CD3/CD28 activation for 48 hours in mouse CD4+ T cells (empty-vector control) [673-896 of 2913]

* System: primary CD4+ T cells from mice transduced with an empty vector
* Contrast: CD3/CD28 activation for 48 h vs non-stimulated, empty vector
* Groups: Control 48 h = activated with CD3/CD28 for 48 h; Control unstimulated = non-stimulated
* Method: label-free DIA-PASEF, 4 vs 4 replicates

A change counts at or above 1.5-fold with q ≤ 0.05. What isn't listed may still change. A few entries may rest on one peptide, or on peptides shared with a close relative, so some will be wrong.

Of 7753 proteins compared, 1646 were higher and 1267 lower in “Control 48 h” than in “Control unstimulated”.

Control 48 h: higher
gene	protein id	description	fold	consistent replicates
Gpd2	Q64521	Glycerol-3-phosphate dehydrogenase, mitochondrial	2.5-fold	4/4
Mars2	Q499X9	Methionine--tRNA ligase, mitochondrial	2.5-fold	4/4
Rhbdf2	Q80WQ6	Inactive rhomboid protein 2	2.5-fold	4/4
Ube2s	Q921J4	Ubiquitin-conjugating enzyme E2 S	2.5-fold	4/4
Bag3	Q9JLV1	BAG family molecular chaperone regulator 3	2.5-fold	4/4
Hpdl	Q8K248	4-hydroxyphenylpyruvate dioxygenase-like protein	2.5-fold	4/4
Tor1b	Q9ER41	Torsin-1B	2.5-fold	4/4
Kdm6b	Q5NCY0	Lysine-specific demethylase 6B	2.5-fold	4/4
Ccndbp1	Q3TVC7	Cyclin-D1-binding protein 1	2.5-fold	4/4
Emc7	Q9EP72	Endoplasmic reticulum membrane protein complex subunit 7	2.5-fold	4/4
Nsa2	Q9CR47	Ribosome biogenesis protein NSA2 homolog	2.5-fold	4/4
Ifrd1	P19182	Interferon-related developmental regulator 1	2.5-fold	4/4
Nfat5	Q9WV30	Nuclear factor of activated T-cells 5	2.5-fold	4/4
Atp6ap1	Q9R1Q9	V-type proton ATPase subunit S1	2.5-fold	4/4
Cox10	Q8CFY5	Protoheme IX farnesyltransferase, mitochondrial	2.5-fold	4/4
Cd200	O54901	OX-2 membrane glycoprotein	2.5-fold	4/4
Lrp10	Q7TQH7	Low-density lipoprotein receptor-related protein 10	2.5-fold	4/4
Zdhhc3	Q8R173	Palmitoyltransferase ZDHHC3	2.5-fold	4/4
Tmem208	Q9CR96	Transmembrane protein 208	2.5-fold	4/4
Gxylt1	Q3UHH8	Glucoside xylosyltransferase 1	2.5-fold	4/4
Tmem33	Q9CR67	Transmembrane protein 33	2.5-fold	4/4
Hspa1b/Hspa1a	P17879	Heat shock 70 kDa protein 1B	2.5-fold	4/4
Bag2	Q91YN9	BAG family molecular chaperone regulator 2	2.5-fold	4/4
Ckap4	Q8BMK4	Cytoskeleton-associated protein 4	2.5-fold	4/4
Crabp2	P22935	Cellular retinoic acid-binding protein 2	2.5-fold	4/4
Marchf5	Q3KNM2	E3 ubiquitin-protein ligase MARCHF5	2.5-fold	4/4
Mbtps2	Q8CHX6	Membrane-bound transcription factor site-2 protease	2.5-fold	4/4
Alkbh1	P0CB42	Nucleic acid dioxygenase ALKBH1	2.5-fold	4/4
Piezo1	E2JF22	Piezo-type mechanosensitive ion channel component 1	2.5-fold	4/4
Cd274	Q9EP73	Programmed cell death 1 ligand 1	2.5-fold	4/4
Thnsl1	Q8BH55	Threonine synthase-like 1	2.5-fold	3/3
Pomt2	Q8BGQ4	Protein O-mannosyl-transferase 2	2.5-fold	4/4
Tmco1	Q921L3	Calcium load-activated calcium channel	2.5-fold	4/4
Ccne2	Q9Z238	G1/S-specific cyclin-E2	2.5-fold	4/4
Tmem42	Q9CR22	Transmembrane protein 42	2.5-fold	4/4
Ttc13	A0A1L1SSC7	Tetratricopeptide repeat domain 13	2.5-fold	4/4
Gpam	Q61586	Glycerol-3-phosphate acyltransferase 1, mitochondrial	2.5-fold	4/4
Stx11	Q3U5V8	Syntaxin 11	2.5-fold	4/4
Pdia5	Q921X9	Protein disulfide-isomerase A5	2.5-fold	4/4
Gstt3	Q99L20	Glutathione S-transferase theta-3	2.5-fold	4/4
Galnt4	O08832	Polypeptide N-acetylgalactosaminyltransferase 4	2.5-fold	4/4
Zfp275	G3X904	Zinc finger protein 275	2.5-fold	4/4
Flvcr1	B2RXV4	Choline/ethanolamine transporter FLVCR1	2.5-fold	4/4
Slc20a1	Q61609	Sodium-dependent phosphate transporter 1	2.5-fold	4/4
Polr1b	P70700	DNA-directed RNA polymerase I subunit RPA2	2.4-fold	4/4
Clcn5	Q9WVD4	H(+)/Cl(-) exchange transporter 5	2.4-fold	4/4
Rnft1	Q9DCN7	E3 ubiquitin-protein ligase RNFT1	2.4-fold	4/4
Slc19a2	Q9EQN9	Thiamine transporter 1	2.4-fold	4/4
Fastkd5	Q7TMV3	FAST kinase domain-containing protein 5, mitochondrial	2.4-fold	4/4
Nob1	Q8BW10	RNA-binding protein NOB1	2.4-fold	4/4
Gatc	Q8CBY0	Glutamyl-tRNA(Gln) amidotransferase subunit C, mitochondrial	2.4-fold	4/4
Ucp2	P70406	Dicarboxylate carrier UCP2	2.4-fold	4/4
Znhit3	Q9CQK1	Zinc finger HIT domain-containing protein 3	2.4-fold	4/4
Mtfmt	Q9D799	Methionyl-tRNA formyltransferase, mitochondrial	2.4-fold	4/4
Ddx54	Q8K4L0	ATP-dependent RNA helicase DDX54	2.4-fold	4/4
Zmat3	O54836	Zinc finger matrin-type protein 3	2.4-fold	4/4
Rbm19	Q8R3C6	Probable RNA-binding protein 19	2.4-fold	4/4
Cox18	Q8VC74	Cytochrome c oxidase assembly protein COX18, mitochondrial	2.4-fold	4/4
Tnfrsf1b	P25119	Tumor necrosis factor receptor superfamily member 1B	2.4-fold	4/4
Ltv1	Q6NSQ7	Protein LTV1 homolog	2.4-fold	4/4
Notch2	O35516	Neurogenic locus notch homolog protein 2	2.4-fold	4/4
Pcyox1l	Q8C7K6	Prenylcysteine oxidase 1-like	2.4-fold	4/4
Slc38a10	Q5I012	Solute carrier family 38 member 10	2.4-fold	4/4
Aasdhppt	Q9CQF6	L-aminoadipate-semialdehyde dehydrogenase-phosphopantetheinyl transferase	2.4-fold	4/4
Cnpy3	Q9DAU1	Protein canopy homolog 3	2.4-fold	4/4
Ppan	Q91YU8	Suppressor of SWI4 1 homolog	2.4-fold	4/4
Cd81	P35762	CD81 antigen	2.4-fold	4/4
Pkp4	Q68FH0	Plakophilin-4	2.4-fold	4/4
Trps1	Q925H1	Zinc finger transcription factor Trps1	2.4-fold	4/4
Lmna	P48678	Prelamin-A/C	2.4-fold	4/4
Cd82	P40237	CD82 antigen	2.4-fold	4/4
Maoa	Q64133	Amine oxidase [flavin-containing] A	2.4-fold	4/4
St3gal1	P54751	CMP-N-acetylneuraminate-beta-galactosamide-alpha-2,3-sialyltransferase 1	2.4-fold	4/4
Camsap2	Q8C1B1	Calmodulin-regulated spectrin-associated protein 2	2.4-fold	4/4
Tjp2	Q9Z0U1	Tight junction protein 2	2.4-fold	4/4
Polr3d	Q91WD1	DNA-directed RNA polymerase III subunit RPC4	2.4-fold	4/4
Icam1	P13597	Intercellular adhesion molecule 1	2.4-fold	4/4
Pnpla6	Q3TRM4	Patatin-like phospholipase domain-containing protein 6	2.4-fold	4/4
Smpdl3b	P58242	Acid sphingomyelinase-like phosphodiesterase 3b	2.4-fold	4/4
Txndc5	Q91W90	Thioredoxin domain-containing protein 5	2.4-fold	4/4
Ecd	Q9CS74	Protein ecdysoneless homolog	2.4-fold	4/4
Noc3l	Q8VI84	Nucleolar complex protein 3 homolog	2.4-fold	4/4
Nudt1	P53368	Oxidized purine nucleoside triphosphate hydrolase	2.4-fold	4/4
Slc25a25	A2ASZ8	Mitochondrial adenyl nucleotide antiporter SLC25A25	2.4-fold	4/4
Wls	Q6DID7	Protein wntless homolog	2.4-fold	4/4
Dgcr2	A0A0R4J1M6	DiGeorge syndrome critical region gene 2	2.4-fold	2/2
Vma12	Q5SYH2	Vacuolar ATPase assembly protein VMA12	2.4-fold	4/4
mt-Nd3	P03899	NADH-ubiquinone oxidoreductase chain 3	2.4-fold	4/4
Malsu1	Q9CWV0	Mitochondrial assembly of ribosomal large subunit protein 1	2.4-fold	4/4
Cox6a1	P43024	Cytochrome c oxidase subunit 6A1, mitochondrial	2.4-fold	3/3
Brix1	Q9DCA5	Ribosome biogenesis protein BRX1 homolog	2.4-fold	4/4
Adarb1	Q91ZS8	Double-stranded RNA-specific editase 1	2.4-fold	4/4
Ormdl2	Q9CQZ0	ORM1-like protein 2	2.3-fold	4/4
Timmdc1	Q8BUY5	Complex I assembly factor TIMMDC1, mitochondrial	2.3-fold	4/4
Rnf185	Q91YT2	E3 ubiquitin-protein ligase RNF185	2.3-fold	4/4
Aplp2	Q60709	Amyloid beta (A4) precursor-like protein 2	2.3-fold	4/4
Dusp5	Q1HL35	Dual specificity protein phosphatase	2.3-fold	4/4
Proser1	Q5PRE5	Proline and serine-rich protein 1	2.3-fold	4/4
Pla2g12a	Q9EPR2	Group XIIA secretory phospholipase A2	2.3-fold	4/4
Manf	Q9CXI5	Mesencephalic astrocyte-derived neurotrophic factor	2.3-fold	4/4
Mrpl20	Q9CQL4	Large ribosomal subunit protein bL20m	2.3-fold	4/4
Ccdc137	Q8R0K4	Coiled-coil domain-containing protein 137	2.3-fold	4/4
Napsa	O09043	Napsin-A	2.3-fold	4/4
Batf3	Q9D275	Basic leucine zipper transcriptional factor ATF-like 3	2.3-fold	4/4
Il2rg	P34902	Cytokine receptor common subunit gamma	2.3-fold	4/4
Mvb12b	Q6KAU4	Multivesicular body subunit 12B	2.3-fold	4/4
Hemk1	Q921L7	MTRF1L release factor glutamine methyltransferase	2.3-fold	4/4
Abcc1	O35379	Multidrug resistance-associated protein 1	2.3-fold	4/4
Atf6b	O35451	Cyclic AMP-dependent transcription factor ATF-6 beta	2.3-fold	4/4
Dhps	Q3TXU5	Deoxyhypusine synthase	2.3-fold	4/4
Hax1	O35387	HCLS1-associated protein X-1	2.3-fold	4/4
Utp23	Q9CX11	rRNA-processing protein UTP23 homolog	2.3-fold	4/4

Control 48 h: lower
gene	accession	protein name	fold	consistent replicates
Slc12a5	Q91V14	Solute carrier family 12 member 5	2.4-fold	3/3
Gbp7	Q91Z40	Guanylate-binding protein 7	2.4-fold	4/4
Mad2l1	Q9Z1B5	Mitotic spindle assembly checkpoint protein MAD2A	2.4-fold	4/4
Dhx58	Q99J87	ATP-dependent RNA helicase DHX58	2.4-fold	3/3
Abi3	Q8BYZ1	ABI gene family member 3	2.4-fold	4/4
Cep128	Q8BI22	Centrosomal protein of 128 kDa	2.4-fold	3/3
Dnm1	P39053	Dynamin-1	2.4-fold	4/4
Naaa	Q9D7V9	N-acylethanolamine-hydrolyzing acid amidase	2.4-fold	2/2
Smpd1	Q04519	Sphingomyelin phosphodiesterase	2.4-fold	4/4
Sptan1	P16546	Spectrin alpha chain, non-erythrocytic 1	2.4-fold	4/4
Pik3ap1	Q9EQ32	Phosphoinositide 3-kinase adapter protein 1	2.4-fold	4/4
Igf2	P09535	Insulin-like growth factor 2	2.4-fold	4/4
Klhl6	Q6V595	Kelch-like protein 6	2.4-fold	4/4
Smad3	Q8BUN5	Mothers against decapentaplegic homolog 3	2.4-fold	4/4
Cxcr4	P70658	C-X-C chemokine receptor type 4	2.4-fold	4/4
Tax1bp3	Q9DBG9	Tax1-binding protein 3	2.4-fold	4/4
Stk4	Q9JI11	Serine/threonine-protein kinase 4	2.4-fold	4/4
Irf9	Q61179	Interferon regulatory factor 9	2.4-fold	4/4
Naxe	Q8K4Z3	NAD(P)H-hydrate epimerase	2.3-fold	4/4
Acat2	Q8CAY6	Acetyl-CoA acetyltransferase, cytosolic	2.3-fold	4/4
Dek	Q7TNV0	Protein DEK	2.3-fold	4/4
Gltp	Q9JL62	Glycolipid transfer protein	2.3-fold	4/4
Fmo5	P97872	Flavin-containing monooxygenase 5	2.3-fold	4/4
Ssbp4	Q3U4B1	Single stranded DNA binding protein 4	2.3-fold	4/4
Dbi	P31786	Acyl-CoA-binding protein	2.3-fold	4/4
Cep72	Q9D3R3	Centrosomal protein of 72 kDa	2.3-fold	4/4
Ganc	A2AQJ8	Glucosidase, alpha	2.3-fold	4/4
Xaf1	Q5NBU8	XIAP-associated factor 1	2.3-fold	4/4
Gnb2	P62880	Guanine nucleotide-binding protein G(I)/G(S)/G(T) subunit beta-2	2.3-fold	4/4
Tut4	B2RX14	Terminal uridylyltransferase 4	2.3-fold	4/4
Sytl2	Q99N50	Synaptotagmin-like protein 2	2.3-fold	4/4
Gng5	Q80SZ7	Guanine nucleotide-binding protein G(I)/G(S)/G(O) subunit gamma-5	2.3-fold	2/2
Pkm	P52480	Pyruvate kinase PKM	2.3-fold	4/4
Pcif1	P59114	mRNA (2'-O-methyladenosine-N(6)-)-methyltransferase	2.3-fold	4/4
Tubal3	Q3UX10	Tubulin alpha chain-like 3	2.3-fold	4/4
Cyth4	Q80YW0	Cytohesin-4	2.3-fold	4/4
Arl2bp	Q9D385	ADP-ribosylation factor-like protein 2-binding protein	2.3-fold	4/4
Mdh1	P14152	Malate dehydrogenase, cytoplasmic	2.3-fold	4/4
Galk1	Q9R0N0	Galactokinase	2.3-fold	4/4
Ralgps2	Q9ERD6	Ras-specific guanine nucleotide-releasing factor RalGPS2	2.3-fold	2/2
Vrk3	Q8K3G5	Serine/threonine-protein kinase VRK3	2.3-fold	4/4
St8sia1	Q64687	Alpha-N-acetylneuraminide alpha-2,8-sialyltransferase	2.3-fold	4/4
Eno3	P21550	Beta-enolase	2.3-fold	4/4
Amdhd2	Q8JZV7	N-acetylglucosamine-6-phosphate deacetylase	2.3-fold	4/4
Fbxl8	Q8CIG9	F-box/LRR-repeat protein 8	2.3-fold	4/4
Cbx6	Q9DBY5	Chromobox protein homolog 6	2.3-fold	4/4
Eno2	P17183	Gamma-enolase	2.3-fold	3/3
Paxx	Q8K0Y7	Protein PAXX	2.3-fold	4/4
Ttc32	Q9DAC7	Tetratricopeptide repeat protein 32	2.3-fold	3/3
Cd247	P24161	T-cell surface glycoprotein CD3 zeta chain	2.3-fold	4/4
Grk6	A0A286YDZ5	G protein-coupled receptor kinase	2.3-fold	4/4
Trim34a	Q99PP6	E3 ubiquitin-protein ligase TRIM34A	2.3-fold	4/4
Hmgb3	O54879	High mobility group protein B3	2.3-fold	4/4
Idh1	O88844	Isocitrate dehydrogenase [NADP] cytoplasmic	2.3-fold	4/4
Ncf1	Q09014	Neutrophil cytosol factor 1	2.3-fold	4/4
Cdkn2c	Q60772	Cyclin-dependent kinase 4 inhibitor C	2.3-fold	4/4
Ttc7a	Q8BGB2	Tetratricopeptide repeat protein 7A	2.3-fold	4/4
Smpdl3a	P70158	Cyclic GMP-AMP phosphodiesterase SMPDL3A	2.3-fold	3/3
Ensa	P60840	Alpha-endosulfine	2.3-fold	4/4
Pacsin1	Q61644	Protein kinase C and casein kinase substrate in neurons protein 1	2.3-fold	4/4
Grhpr	Q91Z53	Glyoxylate reductase/hydroxypyruvate reductase	2.3-fold	4/4
Psmb10	O35955	Proteasome subunit beta type-10	2.3-fold	4/4
Uap1l1	Q3TW96	UDP-N-acetylhexosamine pyrophosphorylase-like protein 1	2.3-fold	4/4
Mdp1	Q9D967	Magnesium-dependent phosphatase 1	2.3-fold	4/4
Tcp11l2	Q8K1H7	T-complex protein 11-like protein 2	2.3-fold	4/4
Arhgap18	Q8K0Q5	Rho GTPase-activating protein 18	2.3-fold	4/4
Fdps	Q920E5	Farnesyl pyrophosphate synthase	2.2-fold	4/4
Cnp	P16330	2',3'-cyclic-nucleotide 3'-phosphodiesterase	2.2-fold	4/4
Dxo	A0A0R4J288	Decapping nuclease	2.2-fold	4/4
Mpp1	P70290	55 kDa erythrocyte membrane protein	2.2-fold	4/4
Senp7	Q8BUH8	Sentrin-specific protease 7	2.2-fold	4/4
Nr2c2	P49117	Nuclear receptor subfamily 2 group C member 2	2.2-fold	4/4
Zranb3	Q6NZP1	DNA annealing helicase and endonuclease ZRANB3	2.2-fold	3/3
Ncoa2	Q61026	Nuclear receptor coactivator 2	2.2-fold	4/4
Csrp1	P97315	Cysteine and glycine-rich protein 1	2.2-fold	4/4
Fam78a	Q8C552	Protein FAM78A	2.2-fold	4/4
Arrb1	Q8BWG8	Beta-arrestin-1	2.2-fold	4/4
Rad51c	Q924H5	DNA repair protein RAD51 homolog 3	2.2-fold	3/3
Mthfsl	L7N466	5-formyltetrahydrofolate cyclo-ligase	2.2-fold	4/4
Parp12	Q8BZ20	Protein mono-ADP-ribosyltransferase PARP12	2.2-fold	4/4
9930111J21Rik2	Q5SVP2	RIKEN cDNA 9930111J21 gene 2	2.2-fold	4/4
Coro7	Q9D2V7	Coronin-7	2.2-fold	4/4
Znf410	Q8BKX7	Zinc finger protein 410	2.2-fold	4/4
Ifngr1	P15261	Interferon gamma receptor 1	2.2-fold	4/4
Pik3r1	P26450	Phosphatidylinositol 3-kinase regulatory subunit alpha	2.2-fold	4/4
Rsu1	Q01730	Ras suppressor protein 1	2.2-fold	4/4
Pag1	Q3U1F9	Phosphoprotein associated with glycosphingolipid-enriched microdomains 1	2.2-fold	4/4
Rgs14	P97492	Regulator of G-protein signaling 14	2.2-fold	4/4
Hmgn5	Q9JL35	High mobility group nucleosome-binding domain-containing protein 5	2.2-fold	4/4
Chek2	Q9Z265	Serine/threonine-protein kinase Chk2	2.2-fold	4/4
Cyp2s1	Q9DBX6	Cytochrome P450 2S1	2.2-fold	4/4
Cbr1	P48758	Carbonyl reductase [NADPH] 1	2.2-fold	4/4
Znf652	Q5DU09	Zinc finger protein 652	2.2-fold	3/3
Pip4k2a	O70172	Phosphatidylinositol 5-phosphate 4-kinase type-2 alpha	2.2-fold	4/4
Tnks1bp1	P58871	182 kDa tankyrase-1-binding protein	2.2-fold	4/4
Map6	Q7TSJ2	Microtubule-associated protein 6	2.2-fold	4/4
Kras	P32883	GTPase KRas	2.2-fold	4/4
Fmnl1	Q9JL26	Formin-like protein 1	2.2-fold	4/4
Mvd	Q99JF5	Diphosphomevalonate decarboxylase	2.2-fold	4/4
Nmral1	Q8K2T1	NmrA-like family domain-containing protein 1	2.2-fold	4/4
Rbl1	Q64701	Retinoblastoma-like protein 1	2.2-fold	4/4
N4bp2l1	Q3V2Q8	NEDD4-binding protein 2-like 1	2.2-fold	4/4
Rnasel	Q05921	2-5A-dependent ribonuclease	2.2-fold	4/4
Clic1	Q9Z1Q5	Chloride intracellular channel protein 1	2.2-fold	4/4
Csnk1g2	Q8BVP5	Casein kinase I isoform gamma-2	2.2-fold	3/3
Nfatc2	Q60591	Nuclear factor of activated T-cells, cytoplasmic 2	2.2-fold	4/4
Bin2	S4R270	Bridging integrator 2	2.2-fold	4/4
Casp2	P29594	Caspase-2	2.2-fold	4/4
Lasp1	Q61792	LIM and SH3 domain protein 1	2.2-fold	4/4
E2f8	Q58FA4	Transcription factor E2F8	2.2-fold	4/4
Isg15	Q64339	Ubiquitin-like protein ISG15	2.2-fold	4/4
Septin6	Q9R1T4	Septin-6	2.2-fold	4/4